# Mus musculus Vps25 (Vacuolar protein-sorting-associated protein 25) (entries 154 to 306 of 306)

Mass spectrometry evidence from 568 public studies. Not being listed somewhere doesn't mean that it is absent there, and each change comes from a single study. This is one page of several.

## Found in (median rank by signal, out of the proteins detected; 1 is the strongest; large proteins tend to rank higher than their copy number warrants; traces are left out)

* muscle stem cells  #2400 of 5900 (2 studies, 2300 to 2500)
* neural retina  #2500 of 6200 (2 studies, 1500 to 3400)
* hepatocytes  #2400 of 5800 (4 studies, 1600 to 3100)
* colon  #1900 of 3700 (10 studies, middle half 1700 to 2200)
* mIMCD-3 cells  #2200 of 5100 (2 studies, 1500 to 3000)
* aortic root  #1600 of 2400 (1 study)
* J774A.1 cells  #2400 of 5900 (1 study)
* bone marrow-derived macrophages (Mus musculus with Mycobacterium avium)  #1500 of 2100 (1 study)
* cultured hippocampal neurons  #2100 of 4400 (1 study)
* peritoneal mast cells  #2200 of 4700 (1 study)
* striatum  #2500 of 6100 (6 studies, 1000 to 5400)
* naive CD8+ T cells  #2200 of 4700 (2 studies)
* RAW264.7 cells  #2300 of 5300 (3 studies, 1900 to 2600)
* bone marrow monocytes  #2000 of 4100 (1 study)
* retinal progenitor cells  #2200 of 4700 (1 study)
* macrophages  #2400 of 5500 (2 studies, 1200 to 3500)
* spermatogonia  #2700 of 7300 (1 study)
* cortico-hippocampal neurons  #2000 of 3800 (1 study)
* muscle  #1900 of 3500 (2 studies)
* corpus callosum  #2300 of 5100 (2 studies, 2100 to 2500)
* rectus femoris muscle  #1700 of 2700 (1 study)
* Th2 cells  #2800 of 7200 (2 studies, 1700 to 3900)
* muscle-tendon junction  #1900 of 3400 (1 study)
* Hepa 1-6 cells  #2600 of 6100 (2 studies, 2100 to 3000)
* naive CD4+ T cells  #1800 of 3100 (1 study)
* BMA3.1A7 cells  #2500 of 5500 (1 study)
* intestinal organoids  #2400 of 5300 (2 studies, 2300 to 2500)
* somites  #2900 of 7500 (1 study)
* RAW264.7 cells (Mus musculus with Streptococcus suis)  #1800 of 2800 (1 study)
* B cells  #2600 of 6000 (3 studies, 1000 to 3000)
* glomerulus  #2700 of 6200 (4 studies, 2000 to 5000)
* ovary  #2900 of 6900 (2 studies, 2300 to 3400)
* immortalized macrophages  #2400 of 4900 (1 study)
* liver sinusoidal endothelial cells  #2800 of 6500 (1 study)
* preosteoclasts  #2600 of 5600 (1 study)
* cortical cultures (Mus musculus with Human alphaherpesvirus 1)  #2200 of 4100 (1 study)
* fibroblasts  #2800 of 6400 (2 studies, 2600 to 3000)
* posterior presomitic mesoderm  #3000 of 7400 (1 study)
* CLU177 cells  #2300 of 4100 (1 study)
* round spermatids  #2800 of 6100 (2 studies, 2700 to 2800)
* B16-F10 cells  #3000 of 7400 (1 study)
* heart left ventricle  #2100 of 3500 (4 studies, 1100 to 2600)
* neocortex  #2500 of 5100 (1 study)
* hypothalamus  #2800 of 6300 (5 studies, 1100 to 4000)
* forepaw  #2100 of 3500 (1 study)
* anterior presomitic mesoderm  #3200 of 7500 (1 study)
* B16 cells  #2700 of 5600 (1 study)
* synovial fluid cells  #2100 of 3100 (1 study)
* colon epithelial cells  #2800 of 5800 (4 studies, 2000 to 4000)
* heart infarct border zone  #2000 of 2900 (1 study)
* cardiac outflow tract  #2900 of 6200 (1 study)
* Th17 cells  #2500 of 4600 (2 studies, 1600 to 3500)
* cerebral cortex  #3000 of 6300 (11 studies, middle half 2400 to 3500)
* hippocampal graft (Homo sapiens with Mus musculus)  #3300 of 7600 (1 study)
* spinal cord neural stem cells  #2800 of 5400 (1 study)
* activated CD4+ T cells  #2500 of 4400 (1 study)
* liver endothelial cells  #2500 of 4100 (1 study)
* embryo  #2900 of 5700 (1 study)
* prefrontal cortex  #3100 of 6300 (2 studies, 2600 to 3600)
* pancreatic cancer cells  #3300 of 7100 (1 study)
* LLC cells  #2900 of 5500 (1 study)
* ventral tegmental area  #2200 of 3200 (1 study)
* alveolar type 2 cells  #2500 of 3700 (1 study)
* hippocampal CA pyramidal cell layer  #2500 of 3800 (1 study)
* bone marrow pro/pre-B cells  #2600 of 4200 (1 study)
* pancreatic islets  #3400 of 7200 (4 studies, 1600 to 4900)
* E0771 cells  #3100 of 6000 (1 study)
* head  #3100 of 5800 (1 study)
* sperm  #2800 of 4600 (2 studies, 2700 to 2900)
* oocytes  #2900 of 4700 (2 studies, 2300 to 3400)
* blastocyst  #2800 of 4400 (3 studies, 1700 to 4000)
* glomerular endothelial cells  #2700 of 4000 (1 study)
* lymph node T cells  #3600 of 7000 (1 study)
* embryo head  #3700 of 7400 (1 study)
* neural stem cells  #2800 of 4000 (3 studies, 1900 to 2800)
* calvaria  #2900 of 4600 (1 study)
* liver-recruited macrophages  #3000 of 4600 (1 study)
* NSC-34 cells  #3900 of 6300 (1 study)
* diaphragm  #3800 of 6100 (1 study)
* late 2-cell embryo  #3600 of 5200 (2 studies)
* ML-1 cells  #4200 of 7000 (1 study)
* MII oocytes  #3600 of 5200 (2 studies, 3600 to 3700)
* N9 microglia  #4000 of 6300 (1 study)
* cortical astrocytes  #4200 of 6500 (1 study)
* podocytes  #4600 of 7400 (1 study)

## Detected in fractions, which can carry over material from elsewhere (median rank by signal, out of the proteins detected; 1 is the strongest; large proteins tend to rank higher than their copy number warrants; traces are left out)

* stem cells, chromatin  #530 of 4300 (1 study)
* small intestinal epithelial cells, cytosol  #700 of 4900 (1 study)
* bone marrow, cytoplasm  #1000 of 7300 (1 study)
* kidney, nuclear extract  #1100 of 7200 (1 study)
* mesothelial cells, cytosol  #920 of 4200 (1 study)
* brain endothelial cells, extracellular vesicles  #1000 of 4900 (1 study)
* hippocampus, cytosol  #1400 of 7800 (1 study)
* cortical neuron neurites, neurites  #1100 of 4500 (1 study)
* bone marrow neutrophils, neutrophil extracellular traps  #1200 of 4600 (1 study)
* lung, nuclear extract  #1500 of 7400 (1 study)
* T-cell blasts, exosomes  #1000 of 3500 (1 study)
* liver, nuclear extract  #1400 of 6500 (1 study)
* C2C12 cells, cytoplasm  #1400 of 6900 (1 study)
* gastrocnemius muscle, soluble fraction  #1100 of 4300 (1 study)
* brain microvessels, microvascular fragments  #1900 of 9100 (1 study)
* small intestinal epithelial cells, membranes  #1600 of 6400 (1 study)
* cerebral cortex, cytosol  #1800 of 8200 (1 study)
* mesothelial cells, membranes  #1600 of 6000 (1 study)
* gonadal white adipocytes, culture medium  #1700 of 6900 (1 study)
* embryonic stem cells, nucleus  #1900 of 6700 (1 study)
* cerebral cortex, synaptosomes  #2100 of 8100 (1 study)
* liver, cytoplasm  #1900 of 6600 (1 study)
* hippocampus, synaptosomes  #2200 of 8100 (1 study)
* bone marrow, membranes  #2400 of 8900 (1 study)

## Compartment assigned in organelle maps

* cytoplasm  liver

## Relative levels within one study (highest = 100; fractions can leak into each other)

* fractions of neural stem cells: cytosol 100, whole 76, nucleus 34
* fractions of 4T1 cells: small extracellular vesicles 100, large extracellular vesicles 9, 2800 g pellet 8, blebbisomes 7, down to motile vesicles 4

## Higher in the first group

* sorted CD45-intermediate B220-intermediate IgM-negative pro- and pre-B cell precursors from bone marrow of mice | leukemia with heterozygous mutant IL7R vs control pro/pre-B cells | 1.6x (n=3)
* mouse embryonic fibroblasts and early iPSC colonies during reprogramming with Yamanaka factors | day 3 vs day 0 of reprogramming, CYLD-deficient | 2.1x (n=3)
* neutrophils differentiated from mouse Hoxb8 cells for 4 days vs mouse Hoxb8 cell-derived progenitors, before differentiation | day 4 neutrophils vs day 0 progenitors, control cells | 1.6x (n=3)
* immortalized bone-marrow-derived macrophages from mice | Pam3CSK4 priming then transfected lipid IVa vs untreated | 2.5x (n=3)
* mini-gut organoids grown from mouse Lgr5+ intestinal stem cells in Matrigel | differentiated enterocyte-like state (Wnt inhibition with IWP-2) vs crypt-like state (Wnt stimulation with CHIR99021) | 1.7x (n=3)
* mini-gut organoids grown in Matrigel from mouse Lgr5+ intestinal stem cells | differentiated (Wnt inhibition, IWP-2) vs crypt-like (Wnt stimulation, CHIR99021) | 1.7x (n=3)
* mouse kidney medullary (KM) cells | ethanol vs untreated, in wild-type cells | 2.5x (n=3)
* cytoplasmic fraction of livers from 3-month-old C57BL/6 mice | hepatocyte-specific Atg7 knockout vs control | 1.6x
* oocyte-like cells (mini-oocytes) induced in culture from mouse embryonic stem cells vs fully grown oocytes collected from ovaries of mice | 4F mini-oocytes (day 21) vs in vivo fully grown oocytes | 1.6x (n=3)
* oocyte-like cells (mini-oocytes) induced in culture from mouse embryonic stem cells vs fully grown oocytes collected from ovaries of mice | 8F mini-oocytes (day 21) vs in vivo fully grown oocytes | 1.6x (n=3)
* mouse NIH-3T3 fibroblasts | valinomycin vs vehicle | quantified only in Valinomycin (n=3)
* primary hepatocytes isolated from liver of adult male C57BL/6NTac mice and 2D-cultured vs liver of adult male C57BL/6NTac mice | 24 h 2D culture of primary hepatocytes vs whole liver | 1.9x (n=8)
* mouse RAW264.7 macrophage cell line | IFN-γ and LPS (24 h) vs untreated | 2.2x (n=3, technical repeats)
* superior mesenteric artery of 14-week-old mice | smooth muscle-specific LRP1 knockout vs wild type | quantified only in LRP1 knockout (n=4)

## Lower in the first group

* secreted proteins in concentrated culture supernatant of mouse 9091 pancreatic cancer cells | trametinib plus nintedanib (3 days) vs untreated | 2.8x (n=3)
* secreted proteins in concentrated culture supernatant of mouse 9091 pancreatic cancer cells | trametinib plus nintedanib (7 days) vs untreated | 1.6x (n=3)
* EpCAM+ colonic epithelial cells sorted from distal colon of C57BL/6 mice | wild-type C. rodentium-attached cells (6 dpi) vs uninfected | 1.5x (n=3)
* EpCAM+ colonic epithelial cells sorted from distal colon of C57BL/6 mice | CRM12 C. rodentium-attached cells (6 dpi) vs uninfected | 1.5x (n=3)
* mouse embryonic fibroblasts and early iPSC colonies during reprogramming with Yamanaka factors | CYLD-deficient vs wild-type, day 4 of reprogramming | 1.6x (n=3)
* epididymal visceral white adipose tissue of mice | 8 weeks high-fat diet vs 8 weeks regular chow | 2.5x (n=5)
* epididymal visceral white adipose tissue of mice | 4 weeks high-fat diet then 4 weeks chow vs 8 weeks regular chow | 1.9x (n=5)
* intestinal epithelial cells isolated from the colon of mice | wild-type Citrobacter rodentium infection vs uninfected | 1.4x (n=2)
* oocytes isolated from mouse ovaries | postnatal day 5 vs day 2 | 2.3x (n=6)
* oocytes isolated from mouse ovaries | postnatal day 15 vs day 10 | 2.6x (n=6)
* primary myoblasts isolated from mouse gastrocnemius muscle and expanded in culture | ERK inhibitor (24 h) vs DMSO | quantified only in DMSO control (n=3)
* RAW264.7-Dox-Cas9 mouse macrophage cells with Cas9 induced by doxycycline | LPS vs untreated, in ROSA control knockout cells | 1.7x (n=3)
* flow-sorted splenic CD4+ T cells from Plasmodium chabaudi-infected mice at day 6 of infection | activated (CD11a-positive) vs control (CD11a-negative) CD4+ T cells, in P2rx7 knockout mice | 2.2x (n=3)

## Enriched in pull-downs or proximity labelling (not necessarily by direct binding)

* anti-DDX41 or IgG immunoprecipitates from mouse retina | anti-DDX41 pull-down from wild-type vs IgG control pull-down | quantified only in WT DDX41 IP (n=4)

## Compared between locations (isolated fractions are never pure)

* extracellular vesicles from mouse 4T1 breast cancer cells | MoVes vs small EVs | 21x lower (n=3)
* extracellular vesicles from mouse 4T1 breast cancer cells | MoVes vs large EVs | 2.5x lower (n=3)
* Mus musculus | brain capillary fraction vs whole brain lysate | 2.7x lower (n=4)
* Mus musculus | kidney vs brain | 1.4x higher (n=2)
* Mus musculus | liver vs brain | 1.5x higher (n=2)
* mouse neural stem cells | nucleus vs whole cell input | 2.1x lower (n=4)
* mouse neural stem cells | nucleus vs cytosol | 2.8x lower (n=4)
* Mus musculus | pDC vs cDC2 | 3.5x higher (n=4)
* Mus musculus | epithelial cell-enriched fraction vs whole jejunum tissue | 1.8x lower (n=9)
* Mus musculus T-cell blasts | TIS vs parental cell lysate | 3x higher (n=3)
* Mus musculus T-cell blasts | exosomes vs parental cell lysate | 3.1x higher (n=3)
* Mus musculus | thymus vs spleen | 2.2x lower (n=3)

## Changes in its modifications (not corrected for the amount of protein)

* Y112 phosphotyrosine (Q9CQ80): mouse NMuMG mammary epithelial cells stably expressing the indicated construct | Fgfr2 lacking exon 18 vs full-length Fgfr2 | quantified only in Fgfr2-dE18 (n=3)